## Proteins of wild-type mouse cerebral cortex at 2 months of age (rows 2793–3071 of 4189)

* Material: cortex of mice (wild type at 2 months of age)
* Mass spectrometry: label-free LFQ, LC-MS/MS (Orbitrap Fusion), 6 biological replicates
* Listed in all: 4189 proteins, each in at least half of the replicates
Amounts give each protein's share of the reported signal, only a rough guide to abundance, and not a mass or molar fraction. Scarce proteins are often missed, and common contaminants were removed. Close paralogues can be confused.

* Ggps1 – Geranylgeranyl pyrophosphate synthase [Q9WTN0]; 9.4 ppm
* Rasgrp2 – RAS guanyl-releasing protein 2 [Q9QUG9]; 9.4 ppm
* Lsm2 – U6 snRNA-associated Sm-like protein LSm2 [O35900]; 9.4 ppm
* Mrtfb – Myocardin-related transcription factor B [P59759]; 9.4 ppm
* Marcksl1 – MARCKS-related protein [P28667]; 9.3 ppm
* Rac3 – Ras-related C3 botulinum toxin substrate 3 [P60764]; 9.3 ppm
* Adcy1 – Adenylate cyclase type 1 [O88444]; 9.3 ppm
* Apbb1 – Amyloid beta precursor protein binding family B member 1 [Q9QXJ1]; 9.3 ppm
* Pafah1b3 – Platelet-activating factor acetylhydrolase IB subunit alpha1 [Q61205]; 9.3 ppm
* Pcdhgc5 – Protocadherin gamma-C5 [Q91XW9]; 9.3 ppm
* Fnbp1l – Formin-binding protein 1-like [Q8K012]; 9.3 ppm
* Acy1 – Aminoacylase-1 [Q99JW2]; 9.3 ppm
* P01878 – Ig alpha chain C region; 9.3 ppm
* Lcp1 – Plastin-2 [Q61233]; 9.2 ppm
* Rdh11 – Retinol dehydrogenase 11 [Q9QYF1]; 9.2 ppm
* Ube4b – Ubiquitin conjugation factor E4 B [Q9ES00]; 9.2 ppm
* Cdh10 – Cadherin-10 [P70408]; 9.2 ppm
* Dguok – Deoxyguanosine kinase, mitochondrial [Q9QX60]; 9.1 ppm
* Prune2 – Protein prune homolog 2 [Q52KR3]; 9.1 ppm
* Hdac1 – Histone deacetylase 1 [O09106]; 9.1 ppm, found in 4 of 6
* Dctn6 – Dynactin subunit 6 [Q9WUB4]; 9.1 ppm
* Vwa8 – von Willebrand factor A domain-containing protein 8 [Q8CC88]; 9.1 ppm
* Sec61b – Protein transport protein Sec61 subunit beta [Q9CQS8]; 9.1 ppm
* Gabarapl1/Gabarap – Gamma-aminobutyric acid receptor-associated protein-like 1 [Q8R3R8]; 9.1 ppm
* Pigs – GPI-anchor transamidase component PIGS [Q6PD26]; 9.1 ppm
* Micos13 – MICOS complex subunit MIC13 [Q8R404]; 9.1 ppm
* Faim2 – Protein lifeguard 2 [Q8K097]; 9.1 ppm
* Slc16a1 – Monocarboxylate transporter 1 [P53986]; 9.1 ppm
* Tnc – Tenascin [Q80YX1]; 9.1 ppm
* Ube2z – Ubiquitin-conjugating enzyme E2 Z [Q3UE37]; 9 ppm
* Nrxn2 – Neurexin-2 [E9Q7X7]; 9 ppm
* Mlc1 – Membrane protein MLC1 [Q8VHK5]; 9 ppm
* Robo2 – Roundabout homolog 2 [Q7TPD3]; 9 ppm
* Creld1 – Protein disulfide isomerase Creld1 [Q91XD7]; 9 ppm
* Hsd17b8 – (3R)-3-hydroxyacyl-CoA dehydrogenase [P50171]; 9 ppm
* Ubfd1 – Ubiquitin domain-containing protein UBFD1 [Q78JW9]; 9 ppm
* Haghl – Hydroxyacylglutathione hydrolase-like protein [Q9DB32]; 9 ppm
* Ppm1g – Protein phosphatase 1G [Q61074]; 9 ppm
* Gpt – Alanine aminotransferase 1 [Q8QZR5]; 9 ppm
* Abi3 – ABI gene family member 3 [Q8BYZ1]; 9 ppm
* Acsf3 – Malonate--CoA ligase ACSF3, mitochondrial [Q3URE1]; 8.9 ppm
* Dip2a – Disco-interacting protein 2 homolog A [Q8BWT5]; 8.9 ppm
* H2-D1/H2-L/H2-Q10 – H-2 class I histocompatibility antigen, D-B alpha chain [P01899]; 8.9 ppm
* Fto – Alpha-ketoglutarate-dependent dioxygenase FTO [Q8BGW1]; 8.9 ppm
* Emc2 – ER membrane protein complex subunit 2 [Q9CRD2]; 8.9 ppm
* Dnajb1 – DnaJ homolog subfamily B member 1 [Q9QYJ3]; 8.9 ppm
* Scn1a – Sodium channel protein type 1 subunit alpha [A2APX8]; 8.9 ppm
* Mtfp1 – Mitochondrial fission process protein 1 [Q9CRB8]; 8.9 ppm
* Supv3l1 – ATP-dependent RNA helicase SUPV3L1, mitochondrial [Q80YD1]; 8.9 ppm
* Ech1 – Delta(3,5)-Delta(2,4)-dienoyl-CoA isomerase, mitochondrial [O35459]; 8.9 ppm
* Bpgm – Bisphosphoglycerate mutase [P15327]; 8.9 ppm
* Ift22 – Intraflagellar transport protein 22 homolog [Q9DAI2]; 8.8 ppm
* Marchf5 – E3 ubiquitin-protein ligase MARCHF5 [Q3KNM2]; 8.8 ppm
* Lhpp – Phospholysine phosphohistidine inorganic pyrophosphate phosphatase [Q9D7I5]; 8.8 ppm
* Ccdc22 – Coiled-coil domain-containing protein 22 [Q9JIG7]; 8.8 ppm
* Mmab – Corrinoid adenosyltransferase MMAB [Q9D273]; 8.8 ppm
* Svop – Synaptic vesicle 2-related protein [Q8BFT9]; 8.8 ppm
* Cavin1 – Caveolae-associated protein 1 [O54724]; 8.8 ppm
* Nt5c2 – Cytosolic purine 5'-nucleotidase [Q3V1L4]; 8.8 ppm
* Sema7a – Semaphorin-7A [Q9QUR8]; 8.8 ppm
* Crbn – Protein cereblon [Q8C7D2]; 8.8 ppm
* Uap1 – UDP-N-acetylhexosamine pyrophosphorylase [Q91YN5]; 8.7 ppm
* Eif5b – Eukaryotic translation initiation factor 5B [Q05D44]; 8.7 ppm
* Gstk1 – Glutathione S-transferase kappa 1 [Q9DCM2]; 8.7 ppm
* Syap1 – Synapse-associated protein 1 [Q9D5V6]; 8.7 ppm
* Nop58 – Nucleolar protein 58 [Q6DFW4]; 8.7 ppm
* Znf326 – DBIRD complex subunit ZNF326 [O88291]; 8.7 ppm
* Slc4a1 – Band 3 anion transport protein [P04919]; 8.6 ppm
* Tmco1 – Calcium load-activated calcium channel [Q921L3]; 8.6 ppm, found in 5 of 6
* Trappc6b – Trafficking protein particle complex subunit 6B [Q9D289]; 8.6 ppm
* Sqstm1 – Sequestosome-1 [Q64337]; 8.6 ppm
* D2hgdh – D-2-hydroxyglutarate dehydrogenase, mitochondrial [Q8CIM3]; 8.6 ppm
* Rimoc1 – RAB7A-interacting MON1-CCZ1 complex subunit 1 [Q8BR90]; 8.6 ppm
* Sart3 – Spliceosome associated factor 3, U4/U6 recycling protein [Q9JLI8]; 8.6 ppm
* Ppat – Amidophosphoribosyltransferase [Q8CIH9]; 8.6 ppm, found in 4 of 6
* Cdc42ep4 – Cdc42 effector protein 4 [Q9JM96]; 8.6 ppm
* Tdrkh – Tudor and KH domain-containing protein [Q80VL1]; 8.5 ppm
* Seh1l – Nucleoporin SEH1 [Q8R2U0]; 8.5 ppm
* Pik3r1 – Phosphatidylinositol 3-kinase regulatory subunit alpha [P26450]; 8.5 ppm
* Arfgap2 – ADP-ribosylation factor GTPase-activating protein 2 [Q99K28]; 8.5 ppm
* Rcan1 – Calcipressin-1 [Q9JHG6]; 8.5 ppm
* Scyl1 – N-terminal kinase-like protein [Q9EQC5]; 8.5 ppm
* Jup – Junction plakoglobin [Q02257]; 8.5 ppm
* Amotl2 – Angiomotin-like protein 2 [Q8K371]; 8.5 ppm
* Limch1 – LIM and calponin homology domains-containing protein 1 [Q3UH68]; 8.5 ppm
* Nup93 – Nuclear pore complex protein Nup93 [Q8BJ71]; 8.5 ppm
* Sarm1 – NAD(+) hydrolase SARM1 [Q6PDS3]; 8.4 ppm
* Pgam2 – Phosphoglycerate mutase 2 [O70250]; 8.4 ppm
* Serpini1 – Neuroserpin [O35684]; 8.4 ppm
* Trappc2l – Trafficking protein particle complex subunit 2-like protein [Q9JME7]; 8.4 ppm
* Pcbd1 – Pterin-4-alpha-carbinolamine dehydratase [P61458]; 8.4 ppm
* Prkab2 – 5'-AMP-activated protein kinase subunit beta-2 [Q6PAM0]; 8.4 ppm
* Gfer – FAD-linked sulfhydryl oxidase ALR [P56213]; 8.4 ppm
* Ccdc6 – Coiled-coil domain-containing protein 6 [D3YZP9]; 8.4 ppm
* Grm1 – Metabotropic glutamate receptor 1 [P97772]; 8.4 ppm
* Clec2l – C-type lectin domain family 2 member L [P0C7M9]; 8.4 ppm
* Celf4 – CUGBP Elav-like family member 4 [Q7TSY6]; 8.4 ppm
* Aifm3 – Apoptosis-inducing factor 3 [Q3TY86]; 8.4 ppm
* Drg1 – Developmentally-regulated GTP-binding protein 1 [P32233]; 8.3 ppm
* Dad1 – Dolichyl-diphosphooligosaccharide--protein glycosyltransferase subunit DAD1 [P61804]; 8.3 ppm
* Alyref – THO complex subunit 4 [O08583]; 8.3 ppm
* Ppil1 – Peptidyl-prolyl cis-trans isomerase-like 1 [Q9D0W5]; 8.3 ppm
* Anp32b – Acidic leucine-rich nuclear phosphoprotein 32 family member B [Q9EST5]; 8.3 ppm
* Tbck – TBC domain-containing protein kinase-like protein [Q8BM85]; 8.3 ppm
* Acan – Aggrecan core protein [Q61282]; 8.3 ppm
* Chmp5 – Charged multivesicular body protein 5 [Q9D7S9]; 8.3 ppm
* Smarce1 – SWI/SNF-related matrix-associated actin-dependent regulator of chromatin subfamily E member 1 [O54941]; 8.3 ppm
* Plxnd1 – Plexin-D1 [Q3UH93]; 8.3 ppm
* Bola1 – BolA-like protein 1 [Q9D8S9]; 8.2 ppm
* C1ql3 – Complement C1q-like protein 3 [Q9ESN4]; 8.2 ppm
* Kyat3 – Kynurenine--oxoglutarate transaminase 3 [Q71RI9]; 8.2 ppm
* Glcci1 – Glucocorticoid-induced transcript 1 protein [Q8K3I9]; 8.2 ppm
* Fnbp1 – Formin-binding protein 1 [Q80TY0]; 8.2 ppm
* Preb – Guanine nucleotide-exchange factor SEC12 [Q9WUQ2]; 8.2 ppm
* Aprt – Adenine phosphoribosyltransferase [P08030]; 8.2 ppm
* Brox – BRO1 domain-containing protein BROX [Q8K2Q7]; 8.2 ppm
* Svip – Small VCP/p97-interacting protein [Q3UZP4]; 8.1 ppm
* Clic1 – Chloride intracellular channel protein 1 [Q9Z1Q5]; 8.1 ppm, found in 5 of 6
* Wdr45b – WD repeat domain phosphoinositide-interacting protein 3 [Q9CR39]; 8.1 ppm
* Letmd1 – LETM1 domain-containing protein 1 [Q924L1]; 8.1 ppm
* Arpin – Arpin [Q9D0A3]; 8.1 ppm
* Smyd5 – Protein-lysine N-trimethyltransferase SMYD5 [Q3TYX3]; 8.1 ppm
* Usp11 – Ubiquitin carboxyl-terminal hydrolase 11 [Q99K46]; 8.1 ppm
* Ube2g1 – Ubiquitin-conjugating enzyme E2 G1 [P62254]; 8.1 ppm
* Fmr1 – Fragile X messenger ribonucleoprotein 1 [P35922]; 8.1 ppm
* Cdc42bpa – Serine/threonine-protein kinase MRCK alpha [Q3UU96]; 8 ppm
* Magi1 – Membrane-associated guanylate kinase, WW and PDZ domain-containing protein 1 [Q6RHR9]; 8 ppm
* Lrrc73 – Leucine-rich repeat-containing protein 73 [B2RWC4]; 8 ppm
* Prrc2a – Protein PRRC2A [Q7TSC1]; 8 ppm
* Coa7 – Cytochrome c oxidase assembly factor 7 [Q921H9]; 8 ppm
* Gdpgp1 – GDP-D-glucose phosphorylase 1 [Q3TLS3]; 8 ppm
* Tra2a – Transformer-2 protein homolog alpha [Q6PFR5]; 7.9 ppm
* Zer1 – Protein zer-1 homolog [Q80ZJ6]; 7.9 ppm
* Ptpre – Receptor-type tyrosine-protein phosphatase epsilon [P49446]; 7.9 ppm
* Fxn – Frataxin, mitochondrial [O35943]; 7.9 ppm
* Taok2 – Serine/threonine-protein kinase TAO2 [Q6ZQ29]; 7.9 ppm
* Mblac2 – Acyl-coenzyme A thioesterase MBLAC2 [Q8BL86]; 7.9 ppm
* Pcdh9 – Protocadherin 9 [F8VPK8]; 7.9 ppm
* Trappc12 – Trafficking protein particle complex subunit 12 [Q8K2L8]; 7.9 ppm
* Ankhd1 – Ankyrin repeat and KH domain containing 1 [E9Q1M6]; 7.9 ppm, found in 5 of 6
* Pdxdc1 – Pyridoxal-dependent decarboxylase domain-containing protein 1 [Q99K01]; 7.9 ppm
* Pabpc4 – Polyadenylate-binding protein [Q91YZ8]; 7.8 ppm
* Spock2 – Testican-2 [Q9ER58]; 7.8 ppm
* Ppp2r2d – Serine/threonine-protein phosphatase 2A 55 kDa regulatory subunit B delta isoform [Q925E7]; 7.8 ppm
* Mrpl22 – Large ribosomal subunit protein uL22m [Q8BU88]; 7.8 ppm
* Vezf1 – Vascular endothelial zinc finger 1 [Q5SXC4]; 7.8 ppm
* Ctps1 – CTP synthase 1 [P70698]; 7.8 ppm
* Cpm – Carboxypeptidase M [Q80V42]; 7.8 ppm
* Gsdme – Gasdermin-E [Q9Z2D3]; 7.8 ppm
* Ttc9 – Tetratricopeptide repeat protein 9A [Q3V038]; 7.8 ppm
* Usp4 – Ubiquitin carboxyl-terminal hydrolase 4 [P35123]; 7.8 ppm
* Slc27a1 – Long-chain fatty acid transport protein 1 [Q60714]; 7.8 ppm
* Clvs2 – Clavesin-2 [Q8BG92]; 7.7 ppm
* Rab2b – Ras-related protein Rab-2B [P59279]; 7.7 ppm
* Lsm14b – Protein LSM14 homolog B [Q8CGC4]; 7.7 ppm, found in 5 of 6
* Rabgef1 – Rab5 GDP/GTP exchange factor [Q9JM13]; 7.7 ppm
* Tbc1d17 – TBC1 domain family member 17 [Q8BYH7]; 7.7 ppm
* Anpep – Aminopeptidase N [P97449]; 7.7 ppm
* Castor2 – Cytosolic arginine sensor for mTORC1 subunit 2 [Q8CAB8]; 7.7 ppm
* Extl2 – Exostosin-like 2 [Q9ES89]; 7.7 ppm
* Slmap – Sarcolemmal membrane-associated protein [Q3URD3]; 7.7 ppm
* Ak9 [G3UZ50]; 7.7 ppm, found in 3 of 6
* Tcerg1 – Transcription elongation regulator 1 [Q8CGF7]; 7.7 ppm
* Rcn1 – Reticulocalbin-1 [Q05186]; 7.6 ppm
* Sema4a – Semaphorin-4A [Q62178]; 7.6 ppm
* RtcA – RNA 3'-terminal phosphate cyclase [Q9D7H3]; 7.6 ppm
* Srp54 – Signal recognition particle subunit SRP54 [P14576]; 7.6 ppm
* Myh15 – Myosin, heavy chain 15 [E9Q264]; 7.6 ppm
* Cisd3 – CDGSH iron-sulfur domain-containing protein 3, mitochondrial [B1AR13]; 7.6 ppm
* Hip1 – Huntingtin-interacting protein 1 [Q8VD75]; 7.6 ppm
* Nenf – Neudesin [Q9CQ45]; 7.6 ppm
* Olfm2 – Noelin-2 [Q8BM13]; 7.6 ppm
* Bcat2 – Branched-chain-amino-acid aminotransferase, mitochondrial [O35855]; 7.6 ppm
* Itpk1 – Inositol-tetrakisphosphate 1-kinase [Q8BYN3]; 7.6 ppm, found in 3 of 6
* Pls1 – Plastin-1 [Q3V0K9]; 7.6 ppm
* Rmdn1 – Regulator of microtubule dynamics protein 1 [Q9DCV4]; 7.6 ppm
* Fn3k – Fructosamine-3-kinase [Q9ER35]; 7.6 ppm
* Plcb4 – Phosphoinositide phospholipase C [V9GXQ9]; 7.6 ppm
* Crip1 – Cysteine-rich protein 1 [P63254]; 7.6 ppm
* Serpina1b – Alpha-1-antitrypsin 1-2 [P22599]; 7.6 ppm
* Gnpda2 – Glucosamine-6-phosphate deaminase 2 [Q9CRC9]; 7.6 ppm
* Prkaa2 – 5'-AMP-activated protein kinase catalytic subunit alpha-2 [Q8BRK8]; 7.5 ppm
* Sestd1 – SEC14 domain and spectrin repeat-containing protein 1 [Q80UK0]; 7.5 ppm
* Grk6 – G protein-coupled receptor kinase 6 [O70293]; 7.5 ppm
* Neo1 – Neogenin [P97798]; 7.5 ppm
* Mtmr7 – Phosphatidylinositol-3-phosphate phosphatase MTMR7 [Q9Z2C9]; 7.5 ppm
* Sez6l – Seizure 6-like protein [Q6P1D5]; 7.5 ppm
* Stmn3 – Stathmin-3 [O70166]; 7.5 ppm
* Gria4 – Glutamate receptor 4 [Q9Z2W8]; 7.5 ppm
* Drap1 – Dr1-associated corepressor [Q9D6N5]; 7.5 ppm
* Sf3b6 – Splicing factor 3B subunit 6 [P59708]; 7.5 ppm
* Lgi2 – Leucine-rich repeat LGI family member 2 [Q8K4Z0]; 7.5 ppm
* Birc6 – Dual E2 ubiquitin-conjugating enzyme/E3 ubiquitin-protein ligase BIRC6 [O88738]; 7.4 ppm
* Triap1 – TP53-regulated inhibitor of apoptosis 1 [Q9D8Z2]; 7.4 ppm
* Pitpnm3 – Membrane-associated phosphatidylinositol transfer protein 3 [Q3UHE1]; 7.4 ppm
* Acot2 – Acyl-coenzyme A thioesterase 2, mitochondrial [Q9QYR9]; 7.4 ppm
* Rilpl1 – RILP-like protein 1 [Q9JJC6]; 7.4 ppm
* Fbxo22 – F-box only protein 22 [Q78JE5]; 7.4 ppm, found in 5 of 6
* Arih1 – E3 ubiquitin-protein ligase ARIH1 [Q9Z1K5]; 7.4 ppm
* Cacna1b – Voltage-dependent N-type calcium channel subunit alpha-1B [O55017]; 7.4 ppm
* Lmbrd2 – G-protein coupled receptor-associated protein LMBRD2 [Q8C561]; 7.4 ppm
* Ipcef1 – Interactor protein for cytohesin exchange factors 1 [Q5DU31]; 7.4 ppm
* Araf – Serine/threonine-protein kinase A-Raf [P04627]; 7.3 ppm
* Slc30a1 – Proton-coupled zinc antiporter SLC30A1 [Q60738]; 7.3 ppm
* Chchd4 – Mitochondrial intermembrane space import and assembly protein 40 [Q8VEA4]; 7.3 ppm
* Adgrb2 – Adhesion G protein-coupled receptor B2 [Q8CGM1]; 7.3 ppm
* Tm9sf3 – Transmembrane 9 superfamily member 3 [Q9ET30]; 7.3 ppm
* Iqgap2 – Ras GTPase-activating-like protein IQGAP2 [Q3UQ44]; 7.3 ppm
* Dgkd – Diacylglycerol kinase delta [E9PUQ8]; 7.3 ppm, found in 5 of 6
* Aplp2 – Amyloid beta precursor like protein 2 [Q06335]; 7.3 ppm
* Dock7 – Dedicator of cytokinesis protein 7 [Q8R1A4]; 7.3 ppm
* Aamdc – Mth938 domain-containing protein [Q8R0P4]; 7.3 ppm
* Slc4a8 – Electroneutral sodium bicarbonate exchanger 1 [Q8JZR6]; 7.3 ppm
* Gtf3c4 – General transcription factor 3C polypeptide 4 [Q8BMQ2]; 7.3 ppm
* Scrg1 – Scrapie-responsive protein 1 [O88745]; 7.3 ppm
* Trmt112 – Multifunctional methyltransferase subunit TRM112-like protein [Q9DCG9]; 7.2 ppm
* Esyt2 – Extended synaptotagmin-2 [Q3TZZ7]; 7.2 ppm
* Rab11fip2 – Rab11 family-interacting protein 2 [G3XA57]; 7.2 ppm
* Mien1 – Migration and invasion enhancer 1 [Q9CQ86]; 7.2 ppm
* Hap1 – Huntingtin-associated protein 1 [O35668]; 7.2 ppm
* Wdr81 – WD repeat-containing protein 81 [Q5ND34]; 7.2 ppm, found in 5 of 6
* Pllp – Plasmolipin [Q9DCU2]; 7.2 ppm
* Csnk1a1 – Casein kinase I isoform alpha [Q8BK63]; 7.2 ppm
* Rer1 – Protein RER1 [Q9CQU3]; 7.2 ppm
* Prps2 – Ribose-phosphate pyrophosphokinase 2 [Q9CS42]; 7.2 ppm
* Isoc1 – Isochorismatase domain-containing protein 1 [Q91V64]; 7.2 ppm
* Ptprt – Receptor-type tyrosine-protein phosphatase T [Q99M80]; 7.2 ppm
* Bzw1 – eIF5-mimic protein 2 [Q9CQC6]; 7.2 ppm
* Osbpl2 – Oxysterol-binding protein-related protein 2 [Q8BX94]; 7.2 ppm
* Pgs1 – CDP-diacylglycerol--glycerol-3-phosphate 3-phosphatidyltransferase, mitochondrial [Q8BHF7]; 7.2 ppm
* Col4a1 – Collagen alpha-1(IV) chain [P02463]; 7.2 ppm
* Ppp1r11 – E3 ubiquitin-protein ligase PPP1R11 [Q8K1L5]; 7.1 ppm
* Scg3 – Secretogranin-3 [P47867]; 7.1 ppm
* Strbp – Spermatid perinuclear RNA-binding protein [Q91WM1]; 7.1 ppm
* Poldip2 – Polymerase delta-interacting protein 2 [Q91VA6]; 7.1 ppm
* Il1rapl1 – Interleukin-1 receptor accessory protein-like 1 [P59823]; 7.1 ppm
* Pptc7 – Protein phosphatase PTC7 homolog [Q6NVE9]; 7.1 ppm
* Fbxo3 – F-box only protein 3 [Q9DC63]; 7.1 ppm
* Lysmd2 – LysM and putative peptidoglycan-binding domain-containing protein 2 [Q9D7V2]; 7.1 ppm
* Mlycd – Malonyl-CoA decarboxylase, mitochondrial [Q99J39]; 7.1 ppm
* Kcnip4 – Kv channel-interacting protein 4 [Q6PHZ8]; 7.1 ppm
* Nucks1 – Nuclear ubiquitous casein and cyclin-dependent kinase substrate 1 [Q80XU3]; 7.1 ppm
* Enpp5 – Ectonucleotide pyrophosphatase/phosphodiesterase family member 5 [Q9EQG7]; 7.1 ppm
* Mllt11 – Protein AF1q [P97783]; 7 ppm
* Kcnb1 – Potassium voltage-gated channel subfamily B member 1 [Q03717]; 7 ppm
* Spryd4 – SPRY domain-containing protein 4 [Q91WK1]; 7 ppm
* Asphd2 – Aspartate beta-hydroxylase domain-containing protein 2 [Q80VP9]; 7 ppm
* Parp1 – Poly [ADP-ribose] polymerase 1 [P11103]; 7 ppm
* Pts – 6-pyruvoyl tetrahydrobiopterin synthase [Q9R1Z7]; 7 ppm
* Pnpt1 – Polyribonucleotide nucleotidyltransferase 1, mitochondrial [Q8K1R3]; 7 ppm
* Plbd2 – Putative phospholipase B-like 2 [Q3TCN2]; 7 ppm
* Rsu1 – Ras suppressor protein 1 [Q01730]; 7 ppm
* Tenm1 – Teneurin-1 [Q9WTS4]; 7 ppm
* Vamp7 – Vesicle-associated membrane protein 7 [P70280]; 7 ppm
* Ube2d1 – Ubiquitin-conjugating enzyme E2 D1 [P61080]; 7 ppm
* Homer2 – Homer protein homolog 2 [Q9QWW1]; 7 ppm
* Cplx3 – Complexin-3 [Q8R1B5]; 7 ppm
* Stat3 – Signal transducer and activator of transcription 3 [P42227]; 7 ppm
* Arsa – Arylsulfatase A [P50428]; 7 ppm
* Nlgn4l – Neuroligin 4-like [B0F2B4]; 7 ppm
* Fmnl2 – Formin-like protein 2 [A2APV2]; 7 ppm
* Rpl22l1 – Ribosomal protein eL22-like 1 [Q9D7S7]; 6.9 ppm
* Atg5 – Autophagy protein 5 [Q99J83]; 6.9 ppm
* Usp24 – Ubiquitin carboxyl-terminal hydrolase 24 [B1AY13]; 6.9 ppm
* Bcl2l1 – Bcl-2-like protein 1 [Q64373]; 6.9 ppm
* Cpox – Oxygen-dependent coproporphyrinogen-III oxidase, mitochondrial [P36552]; 6.9 ppm
* Serpinh1 – Serpin H1 [P19324]; 6.9 ppm
* Coq3 – Ubiquinone biosynthesis O-methyltransferase, mitochondrial [Q8BMS4]; 6.9 ppm
* Pomgnt2 – Protein O-linked-mannose beta-1,4-N-acetylglucosaminyltransferase 2 [Q8BW41]; 6.9 ppm
* Pdlim1 – PDZ and LIM domain protein 1 [O70400]; 6.9 ppm
* Cald1 – Caldesmon 1 [Q8VCQ8]; 6.9 ppm
* Cdc42se2 – CDC42 small effector protein 2 [Q8BGH7]; 6.9 ppm
* Trim23 – E3 ubiquitin-protein ligase TRIM23 [Q8BGX0]; 6.8 ppm
* Golga3 – Golgin subfamily A member 3 [P55937]; 6.8 ppm, found in 5 of 6
* Sirt5 – NAD-dependent protein deacylase sirtuin-5, mitochondrial [Q8K2C6]; 6.8 ppm
* Stxbp3 – Syntaxin-binding protein 3 [Q60770]; 6.8 ppm
* Snapin – SNARE-associated protein Snapin [Q9Z266]; 6.8 ppm
* Tenm4 – Teneurin-4 [Q3UHK6]; 6.8 ppm
* Acbd3 – Golgi resident protein GCP60 [Q8BMP6]; 6.8 ppm